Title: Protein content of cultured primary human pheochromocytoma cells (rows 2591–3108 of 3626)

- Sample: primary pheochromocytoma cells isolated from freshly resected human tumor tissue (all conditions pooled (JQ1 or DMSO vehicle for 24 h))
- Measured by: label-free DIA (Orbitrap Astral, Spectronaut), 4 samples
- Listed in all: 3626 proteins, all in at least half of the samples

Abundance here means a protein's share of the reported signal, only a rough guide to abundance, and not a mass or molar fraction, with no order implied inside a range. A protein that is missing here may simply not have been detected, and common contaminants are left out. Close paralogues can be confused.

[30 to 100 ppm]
- ABCF1 (ATP-binding cassette sub-family F member 1)
- ACAD10 (Acyl-CoA dehydrogenase family member 10)
- ACOT9 (Acyl-coenzyme A thioesterase 9, mitochondrial)
- ACOX1 (Peroxisomal acyl-coenzyme A oxidase 1)
- ACSS2 (Acetyl-coenzyme A synthetase, cytoplasmic)
- ADAM17 (Disintegrin and metalloproteinase domain-containing protein 17)
- ADCK1 (AarF domain-containing protein kinase 1)
- ADSS1 (Adenylosuccinate synthetase isozyme 1)
- AGAP1 (Arf-GAP with GTPase, ANK repeat and PH domain-containing protein 1)
- AGAP3 (Arf-GAP with GTPase, ANK repeat and PH domain-containing protein 3)
- AGO1 (Protein argonaute-1)
- AGPAT4 (1-acyl-sn-glycerol-3-phosphate acyltransferase delta)
- AIDA (Axin interactor, dorsalization-associated protein)
- AKR1D1 (Aldo-keto reductase family 1 member D1)
- AKT2 (RAC-beta serine/threonine-protein kinase)
- ALAD (Delta-aminolevulinic acid dehydratase)
- ALOX5AP (Arachidonate 5-lipoxygenase-activating protein)
- ANAPC2 (Anaphase-promoting complex subunit 2)
- ANK1 (Ankyrin-1)
- ANKRD13D (Ankyrin repeat domain-containing protein 13D)
- AP1S1 (AP-1 complex subunit sigma-1A)
- AP3S2 (AP-3 complex subunit sigma-2)
- APCS (Serum amyloid P-component)
- ARAF (Serine/threonine-protein kinase A-Raf)
- ARB2A (Cotranscriptional regulator ARB2A)
- ARFIP2 (Arfaptin-2)
- ARHGDIB (Rho GDP-dissociation inhibitor 2)
- ARHGEF17 (Rho guanine nucleotide exchange factor 17)
- ARHGEF7 (Rho guanine nucleotide exchange factor 7)
- ARID1B (AT-rich interactive domain-containing protein 1B)
- ARIH1 (E3 ubiquitin-protein ligase ARIH1)
- ARL15 (ADP-ribosylation factor-like protein 15)
- ARMCX2 (Armadillo repeat-containing X-linked protein 2)
- ASH2L (Set1/Ash2 histone methyltransferase complex subunit ASH2)
- ATCAY (Caytaxin)
- ATG5 (Autophagy protein 5)
- ATP9B (Probable phospholipid-transporting ATPase IIB)
- BABAM2 (BRISC and BRCA1-A complex member 2)
- BACE1 (Beta-secretase 1)
- BAIAP2 (BAR/IMD domain-containing adapter protein 2)
- BCAS2 (Pre-mRNA-splicing factor SPF27)
- BHMT (Betaine--homocysteine S-methyltransferase 1)
- BLMH (Bleomycin hydrolase)
- BMPR2 (Bone morphogenetic protein receptor type-2)
- BNIP1 (Vesicle transport protein SEC20)
- BNIP3 (BCL2/adenovirus E1B 19 kDa protein-interacting protein 3)
- BNIP3L (BCL2/adenovirus E1B 19 kDa protein-interacting protein 3-like)
- BORCS7 (BLOC-1-related complex subunit 7)
- BPNT2 (Golgi-resident adenosine 3',5'-bisphosphate 3'-phosphatase)
- BRD4 (Bromodomain-containing protein 4)
- BROX (BRO1 domain-containing protein BROX)
- BTF3 (Transcription factor BTF3)
- C1QL1 (C1q-related factor)
- CA2 (Carbonic anhydrase 2)
- CA8 (Carbonic anhydrase-related protein)
- CADM4 (Cell adhesion molecule 4)
- CAMK1D (Calcium/calmodulin-dependent protein kinase type 1D)
- CC2D1A (Coiled-coil and C2 domain-containing protein 1A)
- CCDC51 (Mitochondrial potassium channel)
- CCDC6 (Coiled-coil domain-containing protein 6)
- CD151 (CD151 antigen)
- CD2BP2 (CD2 antigen cytoplasmic tail-binding protein 2)
- CD93 (Complement component C1q receptor)
- CDC16 (Cell division cycle protein 16 homolog)
- CDC23 (Cell division cycle protein 23 homolog)
- CDK13 (Cyclin-dependent kinase 13)
- CFAP20 (Cilia- and flagella-associated protein 20)
- CFB (Complement factor B)
- CFDP1 (Craniofacial development protein 1)
- CHORDC1 (Cysteine and histidine-rich domain-containing protein 1)
- CIAO2B (Cytosolic iron-sulfur assembly component 2B)
- CLPTM1 (Putative lipid scramblase CLPTM1)
- CMPK2 (UMP-CMP kinase 2, mitochondrial)
- CNKSR2 (Connector enhancer of kinase suppressor of ras 2)
- CNN2 (Calponin-2)
- CNOT10 (CCR4-NOT transcription complex subunit 10)
- CNOT2 (CCR4-NOT transcription complex subunit 2)
- CNOT3 (CCR4-NOT transcription complex subunit 3)
- CNPY3 (Protein canopy homolog 3)
- COL4A1 (Collagen alpha-1(IV) chain)
- COMMD4 (COMM domain-containing protein 4)
- COMMD7 (COMM domain-containing protein 7)
- COPZ2 (Coatomer subunit zeta-2)
- COQ4 (Ubiquinone biosynthesis protein COQ4 homolog, mitochondrial)
- COQ5 (2-methoxy-6-polyprenyl-1,4-benzoquinol methylase, mitochondrial)
- COQ8A (Atypical kinase COQ8A, mitochondrial)
- COQ8B (Atypical kinase COQ8B, mitochondrial)
- CPLX1 (Complexin-1)
- CPSF3 (Cleavage and polyadenylation specificity factor subunit 3)
- CSNK1A1 (Casein kinase I isoform alpha)
- CSRP2 (Cysteine and glycine-rich protein 2)
- CTPS2 (CTP synthase 2)
- CYB5R1 (NADH-cytochrome b5 reductase 1)
- CYFIP2 (Cytoplasmic FMR1-interacting protein 2)
- DCAF11 (DDB1- and CUL4-associated factor 11)
- DCAF7 (DDB1- and CUL4-associated factor 7)
- DCTN5 (Dynactin subunit 5)
- DDI2 (Protein DDI1 homolog 2)
- DHRS4 (Dehydrogenase/reductase SDR family member 4)
- DHRS7 (Dehydrogenase/reductase SDR family member 7)
- DHX29 (ATP-dependent RNA helicase DHX29)
- DLG3 (Disks large homolog 3)
- DMAC2L (ATP synthase subunit s, mitochondrial)
- DMTN (Dematin)
- DNAJA3 (DnaJ homolog subfamily A member 3, mitochondrial)
- DNAJA4 (DnaJ homolog subfamily A member 4)
- DNAJB4 (DnaJ homolog subfamily B member 4)
- DNAJC7 (DnaJ homolog subfamily C member 7)
- DOCK10 (Dedicator of cytokinesis protein 10)
- DPF2 (Zinc finger protein ubi-d4)
- DPT (Dermatopontin)
- DTYMK (Thymidylate kinase)
- EDIL3 (EGF-like repeat and discoidin I-like domain-containing protein 3)
- EFL1 (Elongation factor-like GTPase 1)
- EGFR (Epidermal growth factor receptor)
- EIF4EBP2 (Eukaryotic translation initiation factor 4E-binding protein 2)
- EIF4G3 (Eukaryotic translation initiation factor 4 gamma 3)
- ENPP5 (Ectonucleotide pyrophosphatase/phosphodiesterase family member 5)
- ERAP1 (Endoplasmic reticulum aminopeptidase 1)
- F8A1 (40-kDa huntingtin-associated protein)
- FAM91A1 (Protein FAM91A1)
- FAR1 (Fatty acyl-CoA reductase 1)
- FIBP (Acidic fibroblast growth factor intracellular-binding protein)
- FIP1L1 (Pre-mRNA 3'-end-processing factor FIP1)
- FLII (Protein flightless-1 homolog)
- FMNL3 (Formin-like protein 3)
- FMR1 (Fragile X messenger ribonucleoprotein 1)
- FOLH1 (Glutamate carboxypeptidase 2)
- FRMD8 (FERM domain-containing protein 8)
- GABPA (GA-binding protein alpha chain)
- GAK (Cyclin-G-associated kinase)
- GALK1 (Galactokinase)
- GCLC (Glutamate--cysteine ligase catalytic subunit)
- GDE1 (Glycerophosphodiester phosphodiesterase 1)
- GDPD1 (Lysophospholipase D GDPD1)
- GFM1 (Elongation factor G, mitochondrial)
- GFPT1 (Glutamine--fructose-6-phosphate aminotransferase [isomerizing] 1)
- GFRA2 (GDNF family receptor alpha-2)
- GLIPR2 (Golgi-associated plant pathogenesis-related protein 1)
- GNAI1 (Guanine nucleotide-binding protein G(i) subunit alpha-1)
- GNAI3 (Guanine nucleotide-binding protein G(i) subunit alpha-3)
- GNAZ (Guanine nucleotide-binding protein G(z) subunit alpha)
- GNPDA1 (Glucosamine-6-phosphate deaminase 1)
- GNS (N-acetylglucosamine-6-sulfatase)
- GOLGA2 (Golgin subfamily A member 2)
- GOLGA7 (Golgin subfamily A member 7)
- GPAM (Glycerol-3-phosphate acyltransferase 1, mitochondrial)
- GRK3 (G protein-coupled receptor kinase 3)
- GSTM5 (Glutathione S-transferase Mu 5)
- GTF2B (Transcription initiation factor IIB)
- GTF2F1 (General transcription factor IIF subunit 1)
- GTF2F2 (General transcription factor IIF subunit 2)
- HAPLN1 (Hyaluronan and proteoglycan link protein 1)
- HDDC2 (5'-deoxynucleotidase HDDC2)
- HERC2 (E3 ubiquitin-protein ligase HERC2)
- HERC4 (Probable E3 ubiquitin-protein ligase HERC4)
- HIP1 (Huntingtin-interacting protein 1)
- HMG20A (High mobility group protein 20A)
- ICA1 (Islet cell autoantigen 1)
- IDI1 (Isopentenyl-diphosphate Delta-isomerase 1)
- IGF2BP2 (Insulin-like growth factor 2 mRNA-binding protein 2)
- ILKAP (Integrin-linked kinase-associated serine/threonine phosphatase 2C)
- IPO9 (Importin-9)
- IQSEC3 (IQ motif and SEC7 domain-containing protein 3)
- IRF2BP1 (Interferon regulatory factor 2-binding protein 1)
- IRF2BP2 (Interferon regulatory factor 2-binding protein 2)
- ITCH (E3 ubiquitin-protein ligase Itchy homolog)
- ITM2B (Integral membrane protein 2B)
- ITPK1 (Inositol-tetrakisphosphate 1-kinase)
- KATNA1/KATNAL1 (Katanin p60 ATPase-containing subunit A1)
- KCNMA1 (Calcium-activated potassium channel subunit alpha-1)
- KIAA0319L (Dyslexia-associated protein KIAA0319-like protein)
- KIAA2013 (Uncharacterized protein KIAA2013)
- KRAS (GTPase KRas)
- LARS2 (Leucine--tRNA ligase, mitochondrial)
- LCMT1 (Leucine carboxyl methyltransferase 1)
- LMAN2L (VIP36-like protein)
- LPAR1 (Lysophosphatidic acid receptor 1)
- LRCH3 (DISP complex protein LRCH3)
- LRP8 (Low-density lipoprotein receptor-related protein 8)
- LSM12 (Protein LSM12)
- LTBP4 (Latent-transforming growth factor beta-binding protein 4)
- LYSMD2 (LysM and putative peptidoglycan-binding domain-containing protein 2)
- MAN1A2 (Mannosyl-oligosaccharide 1,2-alpha-mannosidase IB)
- MAP4K4 (Mitogen-activated protein kinase kinase kinase kinase 4)
- MAPK9 (Mitogen-activated protein kinase 9)
- MARK2 (Serine/threonine-protein kinase MARK2)
- MARK3 (MAP/microtubule affinity-regulating kinase 3)
- MAX (Protein max)
- MCRIP1 (Mapk-regulated corepressor-interacting protein 1)
- MFN2 (Mitofusin-2)
- MICU1 (Calcium uptake protein 1, mitochondrial)
- MICU3 (Calcium uptake protein 3, mitochondrial)
- MINDY2 (Ubiquitin carboxyl-terminal hydrolase MINDY-2)
- MMRN2 (Multimerin-2)
- MOB1B/MOB1A (MOB kinase activator 1B)
- MORF4L1 (Mortality factor 4-like protein 1)
- MPP7 (MAGUK p55 subfamily member 7)
- MRPL44 (Large ribosomal subunit protein mL44)
- MRRF (Ribosome-recycling factor, mitochondrial)
- MTAP (S-methyl-5'-thioadenosine phosphorylase)
- MTMR2 (Phosphatidylinositol-3,5-bisphosphate 3-phosphatase MTMR2)
- MUCL1 (Mucin-like protein 1)
- NAA25 (N-alpha-acetyltransferase 25, NatB auxiliary subunit)
- NAP1L4 (Nucleosome assembly protein 1-like 4)
- NCAM2 (Neural cell adhesion molecule 2)
- NCDN (Neurochondrin)
- NCK1 (SH2/SH3 adapter protein NCK1)
- NCKIPSD (NCK-interacting protein with SH3 domain)
- NDRG1 (Protein NDRG1)
- NEO1 (Neogenin)
- NIPSNAP3A (Protein NipSnap homolog 3A)
- NLN (Neurolysin, mitochondrial)
- NPTXR (Neuronal pentraxin receptor)
- NRP2 (Neuropilin-2)
- NSDHL (Sterol-4-alpha-carboxylate 3-dehydrogenase, decarboxylating)
- NT5DC3 (5'-nucleotidase domain-containing protein 3)
- NT5E (5'-nucleotidase)
- NUP107 (Nuclear pore complex protein Nup107)
- NUP160 (Nuclear pore complex protein Nup160)
- NUP214 (Nuclear pore complex protein Nup214)
- ODR4 (Protein odr-4 homolog)
- OPLAH (5-oxoprolinase)
- OSBPL10 (Oxysterol-binding protein-related protein 10)
- P4HA1 (Prolyl 4-hydroxylase subunit alpha-1)
- PBDC1 (Protein PBDC1)
- PCDHGA12/PCDHGA9/PCDHGA8/… (Protocadherin gamma-A12)
- PCDHGC3 (Protocadherin gamma-C3)
- PCNA (Proliferating cell nuclear antigen)
- PCP4L1 (Purkinje cell protein 4-like protein 1)
- PCYT2 (Ethanolamine-phosphate cytidylyltransferase)
- PDIA5 (Protein disulfide-isomerase A5)
- PDK1 ([Pyruvate dehydrogenase (acetyl-transferring)] kinase isozyme 1, mitochondrial)
- PHKB (Phosphorylase b kinase regulatory subunit beta)
- PICK1 (PRKCA-binding protein)
- PIP4P1 (Type 1 phosphatidylinositol 4,5-bisphosphate 4-phosphatase)
- PIP5K1C (Phosphatidylinositol 4-phosphate 5-kinase type-1 gamma)
- PLCB3 (1-phosphatidylinositol 4,5-bisphosphate phosphodiesterase beta-3)
- PLEKHA6 (Pleckstrin homology domain-containing family A member 6)
- PLIN1 (Perilipin-1)
- PLOD2 (Procollagen-lysine,2-oxoglutarate 5-dioxygenase 2)
- PLXDC2 (Plexin domain-containing protein 2)
- PNKP (Bifunctional polynucleotide phosphatase/kinase)
- POLDIP3 (Polymerase delta-interacting protein 3)
- POLR2J2/POLR2J3 (DNA-directed RNA polymerase II subunit RPB11-b1)
- PPFIA2 (Liprin-alpha-2)
- PPIE (Peptidyl-prolyl cis-trans isomerase E)
- PPIG (Peptidyl-prolyl cis-trans isomerase G)
- PPIL4 (Peptidyl-prolyl cis-trans isomerase-like 4)
- PPM1L (Protein phosphatase 1L)
- PPP2R1B (Serine/threonine-protein phosphatase 2A 65 kDa regulatory subunit A beta isoform)
- PPP4C (Serine/threonine-protein phosphatase 4 catalytic subunit)
- PPP4R3A (Serine/threonine-protein phosphatase 4 regulatory subunit 3A)
- PPTC7 (Protein phosphatase PTC7 homolog)
- PRKAG1 (5'-AMP-activated protein kinase subunit gamma-1)
- PRKCA (Protein kinase C alpha type)
- PRKCD (Protein kinase C delta type)
- PTEN (Phosphatidylinositol 3,4,5-trisphosphate 3-phosphatase and dual-specificity protein phosphatase PTEN)
- PTGFRN (Prostaglandin F2 receptor negative regulator)
- PTN (Pleiotrophin)
- PTPN1 (Tyrosine-protein phosphatase non-receptor type 1)
- PUM1 (Pumilio homolog 1)
- PYCR2 (Pyrroline-5-carboxylate reductase 2)
- PYGL (Glycogen phosphorylase, liver form)
- RAB34 (Ras-related protein Rab-34)
- RAB3GAP1 (Rab3 GTPase-activating protein catalytic subunit)
- RAB9B (Ras-related protein Rab-9B)
- RABGAP1 (Rab GTPase-activating protein 1)
- RAP2B (Ras-related protein Rap-2b)
- RAP2C (Ras-related protein Rap-2c)
- RBBP5 (Retinoblastoma-binding protein 5)
- RBM22 (Pre-mRNA-splicing factor RBM22)
- RBMS3 (RNA-binding motif, single-stranded-interacting protein 3)
- RBPMS (RNA-binding protein with multiple splicing)
- REEP2 (Receptor expression-enhancing protein 2)
- REPS1 (RalBP1-associated Eps domain-containing protein 1)
- RGS7 (Regulator of G-protein signaling 7)
- RIC8A (Chaperone Ric-8A)
- RNF214 (RING finger protein 214)
- RNF40 (E3 ubiquitin-protein ligase BRE1B)
- RNPEP (Aminopeptidase B)
- ROGDI (Protein rogdi homolog)
- RPH3A (Rabphilin-3A)
- RPRD1A (Regulation of nuclear pre-mRNA domain-containing protein 1A)
- RPS6KA5 (Ribosomal protein S6 kinase alpha-5)
- RRM2B (Ribonucleoside-diphosphate reductase subunit M2 B)
- RUFY1 (RUN and FYVE domain-containing protein 1)
- RWDD1 (RWD domain-containing protein 1)
- SAA4 (Serum amyloid A-4 protein)
- SCAMP5 (Secretory carrier-associated membrane protein 5)
- SCRN3 (Secernin-3)
- SDCBP (Syntenin-1)
- SEC16A (Protein transport protein Sec16A)
- SEC24B (Protein transport protein Sec24B)
- SELENOF (Selenoprotein F)
- SELENOK (Selenoprotein K)
- SELENOT (Thioredoxin reductase-like selenoprotein T)
- SEPTIN3 (Neuronal-specific septin-3)
- SETD7 (Histone-lysine N-methyltransferase SETD7)
- SGPL1 (Sphingosine-1-phosphate lyase 1)
- SH3KBP1 (SH3 domain-containing kinase-binding protein 1)
- SHC1 (SHC-transforming protein 1)
- SHOC2 (Leucine-rich repeat protein SHOC-2)
- SHPK (Sedoheptulokinase)
- SIN3A (Paired amphipathic helix protein Sin3a)
- SLC23A2 (Solute carrier family 23 member 2)
- SLC25A10 (Mitochondrial dicarboxylate carrier)
- SLC25A52 (Mitochondrial nicotinamide adenine dinucleotide transporter SLC25A52)
- SLC31A1 (High affinity copper uptake protein 1)
- SLC35D3 (Solute carrier family 35 member D3)
- SLC7A4 (Cationic amino acid transporter 4)
- SLC9A1 (Sodium/hydrogen exchanger 1)
- SLCO2A1 (Solute carrier organic anion transporter family member 2A1)
- SLK (STE20-like serine/threonine-protein kinase)
- SMAD2 (Mothers against decapentaplegic homolog 2)
- SMARCA2 (SWI/SNF-related matrix-associated actin-dependent regulator of chromatin subfamily A member 2)
- SMDT1 (Essential MCU regulator, mitochondrial)
- SMIM20 (Small integral membrane protein 20)
- SMPD3 (Sphingomyelin phosphodiesterase 3)
- SNAPIN (SNARE-associated protein Snapin)
- SNCA (Alpha-synuclein)
- SNRPC (U1 small nuclear ribonucleoprotein C)
- SOAT1 (Sterol O-acyltransferase 1)
- SPART (Spartin)
- SPON1 (Spondin-1)
- SRXN1 (Sulfiredoxin-1)
- SSU72 (RNA polymerase II subunit A C-terminal domain phosphatase SSU72)
- STAG1 (Cohesin subunit SA-1)
- STAT1 (Signal transducer and activator of transcription 1-alpha/beta)
- STRIP1 (Striatin-interacting protein 1)
- SUMF2 (Inactive C-alpha-formylglycine-generating enzyme 2)
- SUPV3L1 (ATP-dependent RNA helicase SUPV3L1, mitochondrial)
- SYNRG (Synergin gamma)
- SYT17 (Synaptotagmin-17)
- TAOK2 (Serine/threonine-protein kinase TAO2)
- TAOK3 (Serine/threonine-protein kinase TAO3)
- TBC1D10B (TBC1 domain family member 10B)
- TBC1D9B (TBC1 domain family member 9B)
- TBL1XR1 (F-box-like/WD repeat-containing protein TBL1XR1)
- TMED1 (Transmembrane emp24 domain-containing protein 1)
- TMEM230 (Transmembrane protein 230)
- TMEM63B (Mechanosensitive cation channel TMEM63B)
- TOM1 (Target of Myb1 membrane trafficking protein)
- TOMM40L (Mitochondrial import receptor subunit TOM40B)
- TPP1 (Tripeptidyl-peptidase 1)
- TRAPPC2L (Trafficking protein particle complex subunit 2-like protein)
- TSPAN14 (Tetraspanin-14)
- TUBA1C (Tubulin alpha-1C chain)
- TUBB4A (Tubulin beta-4A chain)
- TUSC3 (Dolichyl-diphosphooligosaccharide--protein glycosyltransferase subunit TUSC3)
- UBA6 (Ubiquitin-like modifier-activating enzyme 6)
- UBE2E3 (Ubiquitin-conjugating enzyme E2 E3)
- UBE2H (Ubiquitin-conjugating enzyme E2 H)
- UBE2J1 (Ubiquitin-conjugating enzyme E2 J1)
- UBE2R2 (Ubiquitin-conjugating enzyme E2 R2)
- UBE2Z (Ubiquitin-conjugating enzyme E2 Z)
- UBE4B (Ubiquitin conjugation factor E4 B)
- UBFD1 (Ubiquitin domain-containing protein UBFD1)
- UBQLN4 (Ubiquilin-4)
- UNC45A (Protein unc-45 homolog A)
- USP10 (Ubiquitin carboxyl-terminal hydrolase 10)
- USP15 (Ubiquitin carboxyl-terminal hydrolase 15)
- USP26 (Ubiquitin carboxyl-terminal hydrolase 26)
- USP47 (Ubiquitin carboxyl-terminal hydrolase 47)
- USP8 (Ubiquitin carboxyl-terminal hydrolase 8)
- VAC14 (Protein VAC14 homolog)
- VAMP1 (Vesicle-associated membrane protein 1)
- VAMP4 (Vesicle-associated membrane protein 4)
- VAMP7 (Vesicle-associated membrane protein 7)
- VIPAS39 (Spermatogenesis-defective protein 39 homolog)
- VPS11 (Vacuolar protein sorting-associated protein 11 homolog)
- VPS33B (Vacuolar protein sorting-associated protein 33B)
- VPS51 (Vacuolar protein sorting-associated protein 51 homolog)
- VPS52 (Vacuolar protein sorting-associated protein 52 homolog)
- WASHC1/WASH4P/WASH3P/… (WASH complex subunit 1)
- WASHC4 (WASH complex subunit 4)
- WDR26 (WD repeat-containing protein 26)
- WDR37 (WD repeat-containing protein 37)
- WDR5 (WD repeat-containing protein 5)
- WIPI2 (WD repeat domain phosphoinositide-interacting protein 2)
- WWOX (WW domain-containing oxidoreductase)
- XRCC5 (X-ray repair cross-complementing protein 5)
- XRCC6 (X-ray repair cross-complementing protein 6)
- YIPF3 (Protein YIPF3)
- ZBTB8OS (Protein archease)
- ZC3H14 (Zinc finger CCCH domain-containing protein 14)
- ZC3H15 (Zinc finger CCCH domain-containing protein 15)
- ZC3HC1 (Zinc finger C3HC-type protein 1)
- ZFYVE1 (Zinc finger FYVE domain-containing protein 1)

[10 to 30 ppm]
- ABCC4 (ATP-binding cassette sub-family C member 4)
- ABCF3 (ATP-binding cassette sub-family F member 3)
- ABHD2 (Monoacylglycerol lipase ABHD2)
- ABRAXAS2 (BRISC complex subunit Abraxas 2)
- ACP5 (Tartrate-resistant acid phosphatase type 5)
- AGPS (Alkyldihydroxyacetonephosphate synthase, peroxisomal)
- AKAP8L (A-kinase anchor protein 8-like)
- ALDOB (Fructose-bisphosphate aldolase B)
- AP3M2 (AP-3 complex subunit mu-2)
- APLP2 (Amyloid beta precursor like protein 2)
- ARID1A (AT-rich interactive domain-containing protein 1A)
- AS3MT (Arsenite methyltransferase)
- ATG16L1 (Autophagy-related protein 16-1)
- ATP7A (Copper-transporting ATPase 1)
- AUP1 (Lipid droplet-regulating VLDL assembly factor AUP1)
- BASP1 (Brain acid soluble protein 1)
- BCKDK (Branched-chain alpha-ketoacid dehydrogenase kinase)
- BCL2L1 (Bcl-2-like protein 1)
- C12orf57 (Protein C10)
- C2CD2L (Phospholipid transfer protein C2CD2L)
- CAPN5 (Calpain-5)
- CC2D1B (Coiled-coil and C2 domain-containing protein 1B)
- CNOT11 (CCR4-NOT transcription complex subunit 11)
- CNOT9 (CCR4-NOT transcription complex subunit 9)
- CRAT (Carnitine O-acetyltransferase)
- CSNK1E (Casein kinase I isoform epsilon)
- CTPS1 (CTP synthase 1)
- CYRIA (CYFIP-related Rac1 interactor A)
- DAP (Death-associated protein 1)
- DBI (Acyl-CoA-binding protein)
- DCUN1D5 (DCN1-like protein 5)
- DDAH1 (N(G),N(G)-dimethylarginine dimethylaminohydrolase 1)
- DECR2 (Peroxisomal 2,4-dienoyl-CoA reductase [(3E)-enoyl-CoA-producing])
- DHX36 (ATP-dependent DNA/RNA helicase DHX36)
- DMAP1 (DNA methyltransferase 1-associated protein 1)
- DNAJC10 (DnaJ homolog subfamily C member 10)
- DUT (Deoxyuridine 5'-triphosphate nucleotidohydrolase, mitochondrial)
- ECE1 (Endothelin-converting enzyme 1)
- EIF2B2 (Translation initiation factor eIF2B subunit beta)
- EMB (Embigin)
- EML4 (Echinoderm microtubule-associated protein-like 4)
- EXOC6 (Exocyst complex component 6)
- FADS1 (Acyl-CoA (8-3)-desaturase)
- FBLL1 (RNA 2'-O-methyltransferase FBLL1)
- FBLN2 (Fibulin-2)
- FBXO45 (F-box/SPRY domain-containing protein 1)
- FN3KRP (Ketosamine-3-kinase)
- FNDC3A (Fibronectin type-III domain-containing protein 3A)
- GAA (Lysosomal alpha-glucosidase)
- GDAP2 (Ganglioside-induced differentiation-associated protein 2)
- GET4 (Golgi to ER traffic protein 4 homolog)
- GLA (Alpha-galactosidase A)
- GLT8D1 (Glycosyltransferase 8 domain-containing protein 1)
- GOLGA4 (Golgin subfamily A member 4)
- GRSF1 (G-rich sequence factor 1)
- H1-10 (Histone H1.10)
- HECTD3 (E3 ubiquitin-protein ligase HECTD3)
- HEXIM1 (Protein HEXIM1)
- HK2 (Hexokinase-2)
- INTS11 (Integrator complex subunit 11)
- IRF2BPL (Probable E3 ubiquitin-protein ligase IRF2BPL)
- ITFG1 (T-cell immunomodulatory protein)
- ITGA5 (Integrin alpha-5)
- JAGN1 (Protein jagunal homolog 1)
- KIF3A (Kinesin-like protein KIF3A)
- KRT8 (Keratin, type II cytoskeletal 8)
- LRRC4B (Leucine-rich repeat-containing protein 4B)
- LRRN1 (Leucine-rich repeat neuronal protein 1)
- MAPK14 (Mitogen-activated protein kinase 14)
- MBD2 (Methyl-CpG-binding domain protein 2)
- MEF2D (Myocyte-specific enhancer factor 2D)
- MLF2 (Myeloid leukemia factor 2)
- MMGT1 (ER membrane protein complex subunit 5)
- MPP3 (MAGUK p55 subfamily member 3)
- MRPL43 (Large ribosomal subunit protein mL43)
- MTA1 (Metastasis-associated protein MTA1)
- NAA10 (N-alpha-acetyltransferase 10)
- NAT10 (RNA cytidine acetyltransferase)
- NDUFV3 (NADH dehydrogenase [ubiquinone] flavoprotein 3, mitochondrial)
- NECAP2 (Adaptin ear-binding coat-associated protein 2)
- NEMF (Ribosome quality control complex subunit NEMF)
- NEU1 (Sialidase-1)
- NFYC (Nuclear transcription factor Y subunit gamma)
- NUDT9 (ADP-ribose pyrophosphatase, mitochondrial)
- PCYOX1L (Prenylcysteine oxidase 1-like)
- PDE2A (cGMP-dependent 3',5'-cyclic phosphodiesterase)
- PEX11B (Peroxisomal membrane protein 11B)
- PGM3 (Phosphoacetylglucosamine mutase)
- PGS1 (CDP-diacylglycerol--glycerol-3-phosphate 3-phosphatidyltransferase, mitochondrial)
- PIGK (GPI-anchor transamidase)
- PITPNM1 (Membrane-associated phosphatidylinositol transfer protein 1)
- POLR2H (DNA-directed RNA polymerases I, II, and III subunit RPABC3)
- PPM1B (Protein phosphatase 1B)
- PPP1R2 (Protein phosphatase inhibitor 2)
- PRKAR2B (cAMP-dependent protein kinase type II-beta regulatory subunit)
- PRODH (Proline dehydrogenase 1, mitochondrial)
- PSMD10 (26S proteasome non-ATPase regulatory subunit 10)
- PTGR2 (Prostaglandin reductase 2)
- RAB11FIP5 (Rab11 family-interacting protein 5)
- RAI14 (Ankycorbin)
- RBM15 (RNA-binding protein 15)
- RNF2 (E3 ubiquitin-protein ligase RING2)
- SCFD2 (Sec1 family domain-containing protein 2)
- SEH1L (Nucleoporin SEH1)
- SLC4A8 (Electroneutral sodium bicarbonate exchanger 1)
- SMAD1/SMAD5 (Mothers against decapentaplegic homolog 1)
- SMARCD3 (SWI/SNF-related matrix-associated actin-dependent regulator of chromatin subfamily D member 3)
- SPTLC2 (Serine palmitoyltransferase 2)
- SQSTM1 (Sequestosome-1)
- SREK1 (Splicing regulatory glutamine/lysine-rich protein 1)
- STAM (Signal transducing adapter molecule 1)
- SUGT1 (Protein SGT1 homolog)
- SYT2 (Synaptotagmin-2)
- TBC1D5 (TBC1 domain family member 5)
- TBCD (Tubulin-specific chaperone D)
- TBX20 (T-box transcription factor TBX20)
- TCF25 (Ribosome quality control complex subunit TCF25)
- TMEM181 (Transmembrane protein 181)
- TRAPPC9 (Trafficking protein particle complex subunit 9)
- TRMT5 (tRNA (guanine(37)-N(1))-methyltransferase)
- TTC38 (Tetratricopeptide repeat protein 38)
- UBA5 (Ubiquitin-like modifier-activating enzyme 5)
- UBL7 (Ubiquitin-like protein 7)
- VCAN (Versican core protein)
- VPS28 (Vacuolar protein sorting-associated protein 28 homolog)
- WAC (WW domain-containing adapter protein with coiled-coil)
- WDR12 (Ribosome biogenesis protein WDR12)
- XAB2 (Pre-mRNA-splicing factor SYF1)
- YY1 (Transcriptional repressor protein YY1)